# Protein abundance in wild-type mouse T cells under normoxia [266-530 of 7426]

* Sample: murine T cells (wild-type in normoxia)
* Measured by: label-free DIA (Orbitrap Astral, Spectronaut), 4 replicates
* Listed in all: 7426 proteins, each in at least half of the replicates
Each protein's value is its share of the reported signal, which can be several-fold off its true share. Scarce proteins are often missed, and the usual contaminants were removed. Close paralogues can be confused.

* Serine hydroxymethyltransferase, mitochondrial (Shmt2) [0.063%]
* 116 kDa U5 small nuclear ribonucleoprotein component (Eftud2) [0.063%]
* RNA-binding protein 3 (Rbm3) [0.063%]
* Eukaryotic translation initiation factor 2 subunit 1 (Eif2s1) [0.063%]
* Adenosine 5'-monophosphoramidase HINT1 (Hint1) [0.063%]
* Inorganic pyrophosphatase (Ppa1) [0.063%]
* Actin-related protein 2/3 complex subunit 3 (Arpc3) [0.062%]
* Septin-9 (Septin9) [0.062%]
* Cytosolic non-specific dipeptidase (Cndp2) [0.062%]
* Septin-7 (Septin7) [0.062%]
* Hematopoietic lineage cell-specific protein (Hcls1) [0.062%]
* Ras-related C3 botulinum toxin substrate 2 (Rac2) [0.062%]
* Peptidyl-prolyl cis-trans isomerase FKBP1A (Fkbp1a) [0.061%]
* ENSEMBL [0.061%]
* Transformer-2 protein homolog beta (Tra2b) [0.061%]
* Dolichyl-diphosphooligosaccharide--protein glycosyltransferase subunit 1 (Rpn1) [0.061%]
* Transaldolase (Taldo1) [0.061%]
* Ezrin (Ezr) [0.061%]
* Large ribosomal subunit protein eL22 (Rpl22) [0.061%]
* Splicing factor, proline- and glutamine-rich (Sfpq) [0.061%]
* Dihydropyrimidinase-related protein 2 (Dpysl2) [0.061%]
* T-complex protein 1 subunit epsilon (Cct5) [0.06%]
* Lymphocyte-specific protein 1 (Lsp1) [0.06%]
* Heterogeneous nuclear ribonucleoprotein D-like (Hnrnpdl) [0.06%]
* Nuclear autoantigenic sperm protein (Nasp) [0.06%]
* Non-selective voltage-gated ion channel VDAC1 (Vdac1) [0.06%]
* Tubulin alpha-4A chain (Tuba4a) [0.06%]
* Small ubiquitin-related modifier 2 (Sumo2) [0.059%]
* Clathrin heavy chain 1 (Cltc) [0.059%]
* Actin-related protein 2/3 complex subunit 2 (Arpc2) [0.059%]
* 14-3-3 protein eta (Ywhah) [0.059%]
* Fatty acid-binding protein 5 (Fabp5) [0.059%]
* Prohibitin-2 (Phb2) [0.058%]
* Peroxiredoxin-6 (Prdx6) [0.058%]
* Protein RCC2 (Rcc2) [0.058%]
* Serine/arginine-rich splicing factor 2 (Srsf2) [0.058%]
* CCHC-type zinc finger nucleic acid binding protein (Cnbp) [0.058%]
* DNA replication licensing factor MCM6 (Mcm6) [0.058%]
* Beta-2-microglobulin (B2m) [0.057%]
* Stress-70 protein, mitochondrial (Hspa9) [0.057%]
* Alpha-actinin-4 (Actn4) [0.057%]
* Peroxiredoxin-2 (Prdx2) [0.057%]
* Proteasome subunit alpha type-5 (Psma5) [0.057%]
* H-2 class I histocompatibility antigen, D-B alpha chain (H2-D1) [0.057%]
* Serine/arginine-rich splicing factor 4 (Srsf4) [0.057%]
* Ribose-phosphate pyrophosphokinase 2 (Prps2) [0.056%]
* Ras GTPase-activating protein-binding protein 1 (G3bp1) [0.056%]
* Non-selective voltage-gated ion channel VDAC2 (Vdac2) [0.056%]
* Proteasome subunit alpha type-6 (Psma6) [0.056%]
* Galactokinase (Galk1) [0.056%]
* Nucleolar RNA helicase 2 (Ddx21) [0.056%]
* Heat shock 70 kDa protein 4 (Hspa4) [0.056%]
* Small nuclear ribonucleoprotein Sm D3 (Snrpd3) [0.056%]
* Tyrosine-protein phosphatase non-receptor type 6 (Ptpn6) [0.055%]
* Peptidyl-prolyl cis-trans isomerase FKBP4 (Fkbp4) [0.055%]
* ATP synthase peripheral stalk subunit OSCP, mitochondrial (Atp5po) [0.055%]
* Hepatoma-derived growth factor (Hdgf) [0.055%]
* Actin-related protein 2 (Actr2) [0.055%]
* Proteasome subunit alpha type-4 (Psma4) [0.055%]
* Farnesyl pyrophosphate synthase (Fdps) [0.054%]
* Tapasin (Tapbp) [0.054%]
* Peptidyl-prolyl cis-trans isomerase FKBP3 (Fkbp3) [0.054%]
* Small ribosomal subunit protein eS28 (Rps28) [0.054%]
* Protein phosphatase 1G (Ppm1g) [0.053%]
* Delta(14)-sterol reductase LBR (Lbr) [0.053%]
* U1 small nuclear ribonucleoprotein 70 kDa (Snrnp70) [0.053%]
* Ubiquitin-conjugating enzyme E2 N (Ube2n) [0.053%]
* Proteasome subunit alpha type-3 (Psma3) [0.053%]
* DNA replication licensing factor MCM5 (Mcm5) [0.053%]
* Aldo-keto reductase family 1 member B1 (Akr1b1) [0.052%]
* Small ribosomal subunit protein eS24 (Rps24) [0.052%]
* Glycine--tRNA ligase (Gars1) [0.052%]
* Leucine-rich repeat-containing protein 59 (Lrrc59) [0.052%]
* Aspartate aminotransferase, mitochondrial (Got2) [0.052%]
* Far upstream element-binding protein 2 (Khsrp) [0.052%]
* Small ribosomal subunit protein uS19 (Rps15) [0.052%]
* Transcription intermediary factor 1-beta (Trim28) [0.051%]
* Proteasome subunit beta type-1 (Psmb1) [0.051%]
* Small nuclear ribonucleoprotein Sm D2 (Snrpd2) [0.051%]
* Small nuclear ribonucleoprotein-associated protein B (Snrpb) [0.051%]
* Calcyclin-binding protein (Cacybp) [0.051%]
* Asparagine--tRNA ligase, cytoplasmic (Nars1) [0.051%]
* ATP-dependent RNA helicase DDX3X (Ddx3x) [0.051%]
* 14-3-3 protein theta (Ywhaq) [0.051%]
* 6-phosphogluconate dehydrogenase, decarboxylating (Pgd) [0.051%]
* Dedicator of cytokinesis protein 2 (Dock2) [0.051%]
* 14-3-3 protein beta/alpha (Ywhab) [0.051%]
* Actin-related protein 2/3 complex subunit 5 (Arpc5) [0.05%]
* ATP-dependent 6-phosphofructokinase, liver type (Pfkl) [0.05%]
* Protein DEK (Dek) [0.05%]
* Protein S100-A11 (S100a11) [0.05%]
* Small nuclear ribonucleoprotein Sm D1 (Snrpd1) [0.05%]
* Proteasome activator complex subunit 2 (Psme2) [0.049%]
* Tubulin alpha-3 chain (Tuba3a) [0.049%]
* Spermidine synthase (Srm) [0.049%]
* Leukotriene A-4 hydrolase (Lta4h) [0.049%]
* ELAV-like protein 1 (Elavl1) [0.049%]
* Aconitate hydratase, mitochondrial (Aco2) [0.049%]
* ATP-dependent RNA helicase DDX39A (Ddx39a) [0.048%]
* Eukaryotic translation initiation factor 2 subunit 2 (Eif2s2) [0.048%]
* ADP-ribosylation factor 1 (Arf1) [0.048%]
* Protein S100-A6 (S100a6) [0.048%]
* Valine--tRNA ligase (Vars1) [0.048%]
* Far upstream element-binding protein 1 (Fubp1) [0.048%]
* Fermitin family homolog 3 (Fermt3) [0.048%]
* SUMO-conjugating enzyme UBC9 (Ube2i) [0.048%]
* Ras-related protein Rab-8A (Rab8a) [0.047%]
* Galectin-3 (Lgals3) [0.047%]
* Lamina-associated polypeptide 2, isoforms alpha/zeta (Tmpo) [0.047%]
* 26S proteasome regulatory subunit 8 (Psmc5) [0.047%]
* GTPase IMAP family member 4 (Gimap4) [0.047%]
* Barrier-to-autointegration factor (Banf1) [0.047%]
* Histone H2AX (H2ax) [0.047%]
* Ras-related protein Rap-1A (Rap1a) [0.047%]
* Small ribosomal subunit protein uS14 (Rps29) [0.047%]
* Bifunctional phosphoribosylaminoimidazole carboxylase/phosphoribosylaminoimidazole succinocarboxamide synthetase (Paics) [0.046%]
* Transforming protein RhoA (Rhoa) [0.046%]
* Serine--tRNA ligase, cytoplasmic (Sars1) [0.046%]
* Acidic leucine-rich nuclear phosphoprotein 32 family member E (Anp32e) [0.046%]
* Ubiquitin-conjugating enzyme E2 variant 1 (Ube2v1) [0.046%]
* Glutaredoxin-1 (Glrx) [0.046%]
* Caspase-3 (Casp3) [0.046%]
* Rab9 effector protein with kelch motifs (Rabepk) [0.046%]
* DNA replication licensing factor MCM2 (Mcm2) [0.045%]
* RNA-binding protein EWS (Ewsr1) [0.045%]
* Eukaryotic translation initiation factor 4B (Eif4b) [0.045%]
* Cytosolic acyl coenzyme A thioester hydrolase (Acot7) [0.045%]
* Eukaryotic translation initiation factor 3 subunit B (Eif3b) [0.045%]
* Septin-1 (Septin1) [0.045%]
* Nuclear migration protein nudC (Nudc) [0.045%]
* Dolichyl-diphosphooligosaccharide--protein glycosyltransferase 48 kDa subunit (Ddost) [0.045%]
* Guanine nucleotide-binding protein G(i) subunit alpha-2 (Gnai2) [0.045%]
* DNA replication licensing factor MCM3 (Mcm3) [0.045%]
* Pre-mRNA-processing factor 19 (Prpf19) [0.045%]
* Nucleosome assembly protein 1-like 4 (Nap1l4) [0.045%]
* Cell division control protein 42 homolog (Cdc42) [0.045%]
* DNA replication licensing factor MCM7 (Mcm7) [0.044%]
* Eukaryotic translation initiation factor 3 subunit C (Eif3c) [0.044%]
* Immunity-related GTPase family M protein 3 (Igtp) [0.044%]
* RuvB-like 1 (Ruvbl1) [0.044%]
* Serine/threonine-protein phosphatase PP1-alpha catalytic subunit (Ppp1ca) [0.044%]
* Myotrophin (Mtpn) [0.044%]
* Solute carrier family 25 member 3 (Slc25a3) [0.044%]
* Eukaryotic translation initiation factor 3 subunit A (Eif3a) [0.043%]
* Glutathione S-transferase P 1 (Gstp1) [0.043%]
* Protein THEMIS (Themis) [0.043%]
* Proliferation marker protein Ki-67 (Mki67) [0.043%]
* Serine/threonine-protein phosphatase 2A 65 kDa regulatory subunit A alpha isoform (Ppp2r1a) [0.043%]
* Importin-5 (Ipo5) [0.043%]
* Protein CDV3 (Cdv3) [0.043%]
* ATP-dependent RNA helicase A (Dhx9) [0.043%]
* Glutaredoxin-3 (Glrx3) [0.042%]
* Filamin-A (Flna) [0.042%]
* Peptidyl-prolyl cis-trans isomerase D (Ppid) [0.042%]
* Proteasome subunit alpha type-2 (Psma2) [0.042%]
* Ubiquitin-conjugating enzyme E2 L3 (Ube2l3) [0.042%]
* UV excision repair protein RAD23 homolog B (Rad23b) [0.042%]
* Staphylococcal nuclease domain-containing protein 1 (Snd1) [0.042%]
* Nucleolar and coiled-body phosphoprotein 1 (Nolc1) [0.042%]
* THO complex subunit 4 (Alyref) [0.041%]
* Lupus La protein homolog (Ssb) [0.041%]
* 26S proteasome regulatory subunit 4 (Psmc1) [0.041%]
* Glucosidase 2 subunit beta (Prkcsh) [0.041%]
* Receptor-type tyrosine-protein phosphatase C (Ptprc) [0.041%]
* Acyl-CoA-binding protein (Dbi) [0.041%]
* Proteasome subunit beta type-3 (Psmb3) [0.041%]
* Trifunctional purine biosynthetic protein adenosine-3 (Gart) [0.041%]
* Serine/threonine-protein phosphatase 2A catalytic subunit beta isoform (Ppp2cb) [0.041%]
* Ribosomal L1 domain-containing protein 1 (Rsl1d1) [0.041%]
* Nucleolar protein 56 (Nop56) [0.041%]
* RuvB-like 2 (Ruvbl2) [0.041%]
* Mesencephalic astrocyte-derived neurotrophic factor (Manf) [0.041%]
* Eukaryotic initiation factor 4A-III (Eif4a3) [0.041%]
* C-1-tetrahydrofolate synthase, cytoplasmic (Mthfd1) [0.04%]
* Rho guanine nucleotide exchange factor 1 (Arhgef1) [0.04%]
* LIM and SH3 domain protein 1 (Lasp1) [0.04%]
* Macrophage-capping protein (Capg) [0.04%]
* Heterogeneous nuclear ribonucleoprotein U-like protein 2 (Hnrnpul2) [0.04%]
* Protein S100-A4 (S100a4) [0.04%]
* Y-box-binding protein 3 (Ybx3) [0.04%]
* Non-histone chromosomal protein HMG-17 (Hmgn2) [0.04%]
* Septin-11 (Septin11) [0.039%]
* Arginine--tRNA ligase, cytoplasmic (Rars1) [0.039%]
* Clathrin light chain A (Clta) [0.039%]
* Ubiquitin carboxyl-terminal hydrolase 14 (Usp14) [0.039%]
* Hexokinase-1 (Hk1) [0.039%]
* U1 small nuclear ribonucleoprotein A (Snrpa) [0.039%]
* Extended synaptotagmin-1 (Esyt1) [0.039%]
* Hexokinase-2 (Hk2) [0.039%]
* KH domain-containing, RNA-binding, signal transduction-associated protein 1 (Khdrbs1) [0.039%]
* RNA-binding protein 8A (Rbm8a) [0.039%]
* Eukaryotic translation initiation factor 3 subunit E (Eif3e) [0.039%]
* Microtubule-associated protein RP/EB family member 1 (Mapre1) [0.039%]
* ATP synthase peripheral stalk subunit F6, mitochondrial (Atp5pf) [0.039%]
* F-actin-capping protein subunit alpha-2 (Capza2) [0.039%]
* Heterochromatin protein 1-binding protein 3 (Hp1bp3) [0.039%]
* Transcription factor BTF3 (Btf3) [0.039%]
* Adenylate kinase 2, mitochondrial (Ak2) [0.039%]
* DNA (cytosine-5)-methyltransferase 1 (Dnmt1) [0.039%]
* Lysine--tRNA ligase (Kars1) [0.038%]
* Na(+)/H(+) exchange regulatory cofactor NHE-RF1 (Nherf1) [0.038%]
* Serine/threonine-protein kinase PAK 2 (Pak2) [0.038%]
* Eukaryotic peptide chain release factor subunit 1 (Etf1) [0.038%]
* 26S proteasome regulatory subunit 7 (Psmc2) [0.038%]
* Nucleolar protein 58 (Nop58) [0.038%]
* Peroxiredoxin-5, mitochondrial (Prdx5) [0.038%]
* Ribonuclease inhibitor (Rnh1) [0.038%]
* High mobility group protein HMG-I/HMG-Y (Hmga1) [0.038%]
* Alcohol dehydrogenase class-3 (Adh5) [0.038%]
* Splicing factor 3B subunit 3 (Sf3b3) [0.037%]
* Prosaposin (Psap) [0.037%]
* Osteoclast-stimulating factor 1 (Ostf1) [0.037%]
* Growth factor receptor-bound protein 2 (Grb2) [0.037%]
* FACT complex subunit SSRP1 (Ssrp1) [0.037%]
* Spectrin beta chain, non-erythrocytic 1 (Sptbn1) [0.037%]
* Protein arginine N-methyltransferase 1 (Prmt1) [0.037%]
* Eukaryotic translation initiation factor 3 subunit L (Eif3l) [0.037%]
* Septin-6 (Septin6) [0.037%]
* Adenine phosphoribosyltransferase (Aprt) [0.037%]
* 26S proteasome non-ATPase regulatory subunit 2 (Psmd2) [0.037%]
* 26S proteasome non-ATPase regulatory subunit 13 (Psmd13) [0.037%]
* Eukaryotic translation initiation factor 3 subunit F (Eif3f) [0.037%]
* DAZ-associated protein 1 (Dazap1) [0.036%]
* Talin-1 (Tln1) [0.036%]
* Histone H2A type 2-B (H2ac21) [0.036%]
* Isopentenyl-diphosphate Delta-isomerase 1 (Idi1) [0.036%]
* Phosphoglucomutase-1 (Pgm1) [0.036%]
* Proteasome subunit beta type-8 (Psmb8) [0.036%]
* Serine/threonine-protein phosphatase PP1-beta catalytic subunit (Ppp1cb) [0.036%]
* U2 small nuclear ribonucleoprotein A' (Snrpa1) [0.036%]
* RNA-binding protein Raly (Raly) [0.036%]
* Splicing factor 3B subunit 1 (Sf3b1) [0.035%]
* Signal transducer and activator of transcription 1 (Stat1) [0.035%]
* Proteasome subunit beta type-4 (Psmb4) [0.035%]
* Protein FAM162A (Fam162a) [0.035%]
* DNA ligase 1 (Lig1) [0.035%]
* Bifunctional glutamate/proline--tRNA ligase (Eprs1) [0.035%]
* Elongin-B (Elob) [0.035%]
* Multifunctional protein CAD (Cad) [0.035%]
* Eukaryotic translation initiation factor 1A, X-chromosomal (Eif1ax) [0.035%]
* Guanine nucleotide-binding protein G(I)/G(S)/G(T) subunit beta-1 (Gnb1) [0.035%]
* 26S proteasome non-ATPase regulatory subunit 11 (Psmd11) [0.035%]
* Neutral alpha-glucosidase AB (Ganab) [0.035%]
* Ribonucleoside-diphosphate reductase large subunit (Rrm1) [0.035%]
* Phenylalanine--tRNA ligase beta subunit (Farsb) [0.035%]
* Endoplasmic reticulum resident protein 29 (Erp29) [0.035%]
* Protein SGT1 homolog (Sugt1) [0.035%]
* Histidine--tRNA ligase, cytoplasmic (Hars1) [0.035%]
* ATP synthase F(1) complex subunit gamma, mitochondrial (Atp5f1c) [0.034%]
* Protein FAM107B (Fam107b) [0.034%]
* ATP synthase peripheral stalk subunit d, mitochondrial (Atp5pd) [0.034%]
* ATP-citrate synthase (Acly) [0.034%]
* Basigin (Bsg) [0.034%]
* Ras GTPase-activating-like protein IQGAP1 (Iqgap1) [0.034%]
* DNA replication licensing factor MCM4 (Mcm4) [0.034%]
* Thioredoxin-like protein 1 (Txnl1) [0.034%]
* 26S proteasome non-ATPase regulatory subunit 7 (Psmd7) [0.034%]
* N-alpha-acetyltransferase 15, NatA auxiliary subunit (Naa15) [0.034%]
* Eukaryotic translation initiation factor 3 subunit D (Eif3d) [0.034%]
* Formin-like protein 1 (Fmnl1) [0.034%]
* Splicing factor U2AF 35 kDa subunit (U2af1) [0.034%]
* Thioredoxin domain-containing protein 17 (Txndc17) [0.034%]
* ADP/ATP translocase 1 (Slc25a4) [0.034%]
* Protein disulfide-isomerase A4 (Pdia4) [0.034%]
* Cathepsin D (Ctsd) [0.034%]